## Homo sapiens SPOCK1, Testican-1 [Q08629]

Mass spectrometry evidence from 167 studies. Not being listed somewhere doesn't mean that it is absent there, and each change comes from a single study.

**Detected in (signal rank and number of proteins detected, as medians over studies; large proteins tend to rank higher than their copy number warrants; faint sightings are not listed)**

• vitreous humor  no. 150 of 600 (4 studies, 54 to 240)
• pheochromocytoma cells  no. 370 of 3600 (1 study)
• aqueous humor  no. 170 of 700 (7 studies, 86 to 190)
• semen  no. 220 of 720 (1 study)
• 3D bone model  no. 480 of 3300 (1 study)
• cerebrospinal fluid  no. 270 of 780 (23 studies, middle half 210 to 320)
• foreskin fibroblasts  no. 790 of 4800 (1 study)
• prostate tumor orthograft (Homo sapiens with Mus musculus)  no. 980 of 3000 (1 study)
• coronary artery endothelial cells  no. 1400 of 3900 (2 studies)
• urine  no. 1100 of 2100 (4 studies, 710 to 1800)
• prostate  no. 1300 of 2500 (2 studies)
• renal proximal tubular epithelial cells  no. 2300 of 7500 (1 study)
• induced neurons  no. 2200 of 6500 (2 studies, 1500 to 2800)
• sperm  no. 1800 of 4500 (6 studies, 1300 to 3100)
• stem cell-derived islets  no. 1900 of 4700 (1 study)
• pericytes (Homo sapiens with Human immunodeficiency virus 1 with Severe acute respiratory syndrome coronavirus 2)  no. 2200 of 6500 (1 study)
• pericytes (Homo sapiens with Severe acute respiratory syndrome coronavirus 2)  no. 2200 of 6500 (1 study)
• renal proximal tubular epithelial cells (Homo sapiens with BK polyomavirus)  no. 2400 of 7500 (1 study)
• cerebral cortex  no. 2200 of 6100 (2 studies, 1900 to 2500)
• pancreatic β-like cell spheroids  no. 1400 of 2400 (1 study)
• EA.hy926 cells  no. 2800 of 7900 (2 studies, 2700 to 2900)
• cardiac microtissue  no. 1800 of 3300 (1 study)
• COR-L24 cells  no. 3100 of 8500 (1 study)
• aortic smooth muscle cells  no. 2500 of 5300 (1 study)
• pericytes  no. 2800 of 6500 (1 study)
• cerebellum  no. 2200 of 3900 (1 study)
• aortic endothelial cells  no. 3400 of 8600 (1 study)
• midbrain organoids  no. 3000 of 6300 (1 study)
• blood outgrowth endothelial cells  no. 3400 of 8300 (1 study)
• temporal cortex  no. 2800 of 5300 (1 study)
• motor cortex  no. 2100 of 3000 (1 study)
• kidney endothelial cells  no. 3500 of 8500 (1 study)
• brain endothelial cells  no. 3600 of 8500 (1 study)
• cortical organoids  no. 3000 of 6100 (1 study)
• occipital cortex  no. 2400 of 3800 (1 study)
• lung endothelial cells  no. 3600 of 8500 (1 study)
• LX-2 cells  no. 3400 of 7300 (2 studies, 2400 to 4400)
• brain  no. 2500 of 3800 (1 study)
• iPSC-derived neurons  no. 3500 of 6900 (3 studies, 1100 to 3900)
• liver endothelial cells  no. 3900 of 8400 (1 study)
• DKFZ-BT66 cells  no. 3300 of 5700 (1 study)
• proximal tubular epithelial cells  no. 3700 of 6400 (1 study)
• frontal cortex  no. 3500 of 5500 (2 studies, 2500 to 4500)
• entorhinal cortex  no. 3300 of 4800 (1 study)
• urothelial cells (Homo sapiens with BK polyomavirus)  no. 4200 of 7500 (1 study)
• TT cells  no. 4300 of 8100 (1 study)
• HUVEC  no. 4200 of 7500 (4 studies, 3400 to 5000)
• urothelial cells  no. 4200 of 7500 (1 study)
• white matter  no. 4200 of 6900 (1 study)
• medulloblastoma  no. 4700 of 8200 (1 study)
• medulloblastoma tumor  no. 4700 of 8300 (1 study)
• DKFZ-BT40 cells  no. 4000 of 5600 (1 study)
• iPSC-derived dopaminergic neurons  no. 5000 of 8800 (1 study)
• HFFF-TERT fibroblasts (Homo sapiens with human cytomegalovirus)  no. 4600 of 7300 (1 study)
• endothelial colony forming cells  no. 5000 of 8300 (1 study)
• Merkel cell carcinoma xenograft tumor (Homo sapiens with Mus musculus)  no. 5700 of 11000 (1 study)
• ARPE-19 cells  no. 5000 of 8300 (1 study)
• cardiac endothelial cells  no. 5100 of 8400 (1 study)
• fibroblasts (Homo sapiens with Human betaherpesvirus 5)  no. 4600 of 6900 (1 study)
• HT-1080 cells  no. 5400 of 8900 (1 study)
• fibroblasts  no. 5100 of 7600 (1 study)
• valve interstitial cells  no. 5200 of 7600 (1 study)
• iPSC-derived neural cells  no. 5500 of 8300 (1 study)
• kidney tubular epithelial cells  no. 6000 of 9200 (1 study)

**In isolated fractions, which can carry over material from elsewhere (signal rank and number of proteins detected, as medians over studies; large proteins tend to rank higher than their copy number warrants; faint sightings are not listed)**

• hTERT-RPE1 cells, culture medium  no. 11 of 540 (1 study)
• fibroblasts, culture medium  no. 21 of 1300 (1 study)
• ASC52telo cells, extracellular vesicles  no. 46 of 3700 (1 study)
• HUVEC, culture medium  no. 67 of 3100 (1 study)
• neuroblastoma tumoroids, culture medium  no. 45 of 1200 (1 study)
• H1975 cells, culture medium  no. 37 of 640 (1 study)
• RPE-1 cells, culture medium  no. 36 of 410 (1 study)
• HBEC34-KT cells, culture medium  no. 72 of 1400 (1 study)
• HCC4006 cells, culture medium  no. 59 of 850 (1 study)
• brain microvascular endothelial cells, extracellular vesicles  no. 100 of 2200 (2 studies, 81 to 120)
• mesenchymal stromal cells, extracellular vesicles  no. 160 of 2200 (1 study)
• bone marrow mesenchymal stromal cells, culture medium  no. 120 of 1100 (2 studies, 47 to 180)
• pancreatic stellate cells, culture medium  no. 120 of 1100 (1 study)
• HCC4011 cells, culture medium  no. 100 of 850 (1 study)
• PANC-1 cells, culture medium  no. 160 of 2000 (2 studies, 87 to 240)
• adipose-derived mesenchymal stromal cells, culture medium  no. 110 of 860 (3 studies, 100 to 140)
• HNSCC cell lines, culture medium  no. 210 of 3000 (1 study)
• adipocytes, culture medium  no. 160 of 1600 (1 study)
• amniotic mesenchymal stem cells, culture medium  no. 130 of 970 (1 study)
• adipose-derived stem cells, culture medium  no. 120 of 700 (1 study)
• aqueous humor, depleted of abundant proteins  no. 110 of 530 (1 study)
• bone marrow mesenchymal stem cells, culture medium  no. 130 of 760 (2 studies)
• Kelly cells, culture medium  no. 130 of 690 (1 study)
• iPSC-derived astrocytes, culture medium  no. 280 of 3100 (1 study)
• mesenchymal stem cells, culture medium  no. 170 of 950 (1 study)
• NB-19 cells, culture medium  no. 160 of 750 (1 study)
• dermal fibroblasts, culture medium  no. 230 of 1500 (2 studies, 150 to 300)
• cancer-associated fibroblasts, culture medium  no. 400 of 4100 (1 study)
• colorectal cancer cell lines, culture medium  no. 410 of 4100 (1 study)
• A549 cells, culture medium  no. 260 of 1400 (1 study)
• H3255 cells, culture medium  no. 210 of 840 (1 study)
• cerebral organoids, extracellular vesicles  no. 260 of 1300 (1 study)
• tumoroids, culture medium  no. 210 of 760 (1 study)
• HS-5 cells, culture medium  no. 340 of 1900 (1 study)
• lung cancer cell lines, culture medium  no. 520 of 4100 (1 study)
• HEK293 cells, culture medium  no. 300 of 1300 (1 study)
• cerebrospinal fluid, bead-enriched fraction  no. 340 of 1500 (1 study)
• iPSC-derived cardiomyocytes, culture medium  no. 380 of 1500 (1 study)
• HUVEC, extracellular matrix deposit  no. 410 of 1700 (1 study)
• dental pulp stem cells, culture medium  no. 520 of 2300 (1 study)
• 3D bone model, culture medium  no. 530 of 2300 (1 study)
• stem cells from human exfoliated deciduous teeth, culture medium  no. 520 of 2100 (1 study)
• MCF-7 cells, extracellular vesicles  no. 510 of 2000 (1 study)
• AC16 cells, extracellular vesicles  no. 560 of 2000 (1 study)
• engineered vascular tissue, soluble extract  no. 2400 of 8100 (1 study)

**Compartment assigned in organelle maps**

• nucleus (UniProt gives secreted and extracellular space)  NCI-H727 cells
• plasma membrane  SGBS preadipocytes
• endoplasmic reticulum (UniProt gives secreted and extracellular space)  iNeurons

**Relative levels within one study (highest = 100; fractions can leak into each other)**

• MDA-MB-157 cells 100, BT-20 cells 19, HCC1419 cells 15, SUM149PT cells 15, down to T47D cells 9
• SUM185PE cells 100, BT-549 cells 57, HCC1937 cells 35, MDA-MB-468 cells 18, down to HCC2157 cells 8
• COR-L24 cells 100, TT cells 49, SU.86.86 cells 9, KYSE-270 cells 7
• cancer-associated fibroblasts culture medium 100, lung cancer cell lines culture medium 63, colorectal cancer cell lines culture medium 37, pancreatic cancer cell lines culture medium 31
• NCI-H1975 cells culture medium 100, NCI-H23 cells culture medium 14

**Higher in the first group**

• TGS1 knockdown vs control shRNA — human acute myeloid leukaemia cells — 2.2-fold (n=3)
• Alzheimer's disease vs age-matched controls — angular gyrus of human brain, sarkosyl-insoluble fraction — 2.7-fold (n=44)
• osteogenic induction for 14 days vs growth medium (day 0), mock control cells — human ASC/TERT1 adipose-derived mesenchymal stem cells carrying an empty vector — 13-fold (n=3)
• day 70 vs day 0 of differentiation — human cerebral organoids derived from stem cells — 1.9-fold (n=4)
• day 120 vs day 0 of differentiation — human cerebral organoids derived from stem cells — 2.3-fold (n=4)
• cortical organoids (IDMA medium) vs undifferentiated iPSCs — 10-week cortical organoids differentiated from human induced pluripotent stem cells vs human induced pluripotent stem cells (UCLiOO017-A-1 line) — quantified only in IDMA organoid (n=3)
• cortical organoids (BrainPhys medium) vs undifferentiated iPSCs — 10-week cortical organoids differentiated from human induced pluripotent stem cells vs human induced pluripotent stem cells (UCLiOO017-A-1 line) — quantified only in BrainPhys organoid (n=3)
• conversion into adipocyte-like cells vs non-converted fibroblasts — normal human dermal fibroblasts cultured in vitro — 2.8-fold (n=6)
• 14 days of differentiation (PBS) vs undifferentiated — human neural stem cells differentiated in culture for 14 days vs human neural stem cells in culture — 2.4-fold (n=3)
• 5 µM clomiphene citrate (24 h) vs untreated — secretome of human fallopian tube secretory epithelial cells expanded in culture from tubal tissue — 1.8-fold (n=3)
• differentiated glioma cells vs glioma stem-like cells — conditioned medium of patient-derived human glioblastoma cell lines MGG4, MGG6 and MGG8 — 15-fold (n=3)
• elesclomol with CuCl2 vs vehicle (DMSO) — human HT-1080 fibrosarcoma cells — 2.1-fold (n=3)
• RSL3 vs vehicle (DMSO) — human HT-1080 fibrosarcoma cells — 1.9-fold (n=3)
• ADAM15 siRNA knockdown vs non-targeting control siRNA — serum-free conditioned medium of human HTB94 chondrosarcoma cells — 1.8-fold (n=3)
• Ngn2-induced neurons (18 days) vs hiPSCs — human hiPSC-derived Ngn2-induced neurons vs human hiPSCs — 36-fold (n=2)
• 9 days of differentiation vs undifferentiated iPSCs — human iPSC-derived NGN2-induced glial-free excitatory neurons (igNeurons) differentiated from iPSCs — quantified only in Day 9 (n=3)
• day 40 neurons vs undifferentiated iPSCs — human iPSC-derived NGN2-induced glial-free excitatory neurons (igNeurons) differentiated from iPSCs — quantified only in Day 40 (n=3)
• day 7 of neuronal induction vs undifferentiated iPSCs — human iPSC-derived cells carrying doxycycline-inducible NGN2, cultured feeder-free — quantified only in Day 7 neurons (n=3)
• day 14 of neuronal induction vs undifferentiated iPSCs — human iPSC-derived cells carrying doxycycline-inducible NGN2, cultured feeder-free — quantified only in Day 14 neurons (n=3)
• day 7 of neuronal differentiation vs undifferentiated iPSCs — human KOLF2.1J iPSCs differentiated into neurons in culture — 11-fold (n=5)
• day 10 of neuronal differentiation vs undifferentiated iPSCs — human KOLF2.1J iPSCs differentiated into neurons in culture — 30-fold (n=5)
• day 14 of neuronal differentiation vs undifferentiated iPSCs — human KOLF2.1J iPSCs differentiated into neurons in culture — 65-fold (n=5)
• day 21 of neuronal differentiation vs undifferentiated iPSCs — human KOLF2.1J iPSCs differentiated into neurons in culture — 95-fold (n=5)
• day 28 of neuronal differentiation vs undifferentiated iPSCs — human KOLF2.1J iPSCs differentiated into neurons in culture — 100-fold (n=5)
• 50 µM forskolin (24 h) vs ethanol solvent control — human KGN granulosa tumor cells — 1.7-fold (n=3)
• TGF-β1 (48 h) vs untreated — culture medium of human kidney PDGFRβ+ mesenchymal cells — 1.3-fold (n=3)
• TGFb vs serum-free medium alone — human LX2 hepatic stellate cells — 1.7-fold (n=3)
• TGF-β1 vs untreated — human LX-2 hepatic stellate cell line lysates — 2.5-fold (n=6)
• TGF-β1 vs untreated — conditioned medium of human LX-2 hepatic stellate cell line — 2-fold (n=4)
• differentiation time point 10 vs time point 1 — human iPSC-derived patterned motor neurons — 13-fold (n=2)
• palbociclib 6 days vs 2 days — human RPE1 cells arrested in G1 with palbociclib — 1.3-fold (n=3)
• differentiated vs undifferentiated, wild type — human SH-SY5Y neuroblastoma cells — quantified only in Diff WT (n=3)
• retinoic acid in 3% FBS for 6 days vs undifferentiated — human SH-SY5Y neuroblastoma cells — 4.7-fold (n=3)
• day 60 vs day 40 — intact dorsal forebrain-enriched telencephalic organoids grown from human H9 embryonic stem cells — 1.6-fold (n=3)
• day 90 vs day 60 — intact dorsal forebrain-enriched telencephalic organoids grown from human H9 embryonic stem cells — 1.3-fold (n=3)
• early-onset Alzheimer's disease vs age-matched cognitively unimpaired younger controls — post-mortem middle temporal lobe grey matter from human donors — 1.6-fold (n=11)
• TBXT-inhibiting DARPin D4 vs control DARPin E3_5, both with non-targeting sgRNA — human UM-Chor1 chordoma cells expressing Cas9 — quantified only in TBXT inhibition (n=3)
• 1 nM R1881 for 14 h vs DMSO — human VCaP prostate cancer cells after 2 days in hormone-deprived medium — 5.1-fold (n=3)
• 1 nM R1881 for 28 h vs DMSO — human VCaP prostate cancer cells after 2 days in hormone-deprived medium — 6.3-fold (n=3)

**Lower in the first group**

• hESC-macrophage engraftment vs no macrophages, day 14 — engineered cardiac microtissues from human embryonic stem cell-derived cardiomyocytes and fibroblasts — 6.1-fold (n=9)
• 1% blood spike-in vs no blood — cerebrospinal fluid from human donors — 2.6-fold (n=4)
• subarachnoid hemorrhage vs control — cerebrospinal fluid from human patients — 1.7-fold (n=4)
• L37AY40A mutant anastellin (30 µM, 24 h) vs untreated — conditioned basal media from primary human coronary artery smooth muscle cells — 39-fold (n=3)
• vaccinia virus 8 h vs 18 h mock — human HFFF-TERT fibroblasts — 1.6-fold (n=3)
• vaccinia virus 18 h vs 18 h mock — human HFFF-TERT fibroblasts — 2.2-fold (n=3)
• narciclasine (24 h) vs DMSO — human HMC3 microglial cells — 2.1-fold (n=3)
• iPSC 201B7 vs parental dermal fibroblasts — human induced pluripotent stem cells 201B7 vs human dermal fibroblasts HDF1388 in culture — quantified only in Fibroblasts (n=3)
• 10 µM TBBPA vs DMSO (8 days) — in vitro differentiated human SGBS adipocytes — 1.8-fold (n=4)
• 10 µM TCBPA vs DMSO (8 days) — in vitro differentiated human SGBS adipocytes — 1.7-fold (n=4)
• TBXT-inhibiting DARPin D4 vs control DARPin E3_5, both with IGFBP3 knockout — human UM-Chor1 chordoma cells expressing Cas9 — 1.8-fold (n=3)
• proliferative diabetic retinopathy vs idiopathic epiretinal membrane — vitreous humor of patients undergoing vitrectomy, depleted of abundant proteins — 2.3-fold (n=4)
• proliferative diabetic retinopathy vs age-related macular degeneration — vitreous humor of patients undergoing vitrectomy, depleted of abundant proteins — 2.4-fold (n=3)

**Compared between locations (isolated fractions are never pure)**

• isolated cerebral vessels vs bulk cortical tissue — cortical brain tissue of healthy adult humans — 3.2-fold lower (n=4)
• extracellular vesicles vs input CSF — Homo sapiens cerebrospinal fluid — 10-fold lower (n=2, technical repeats)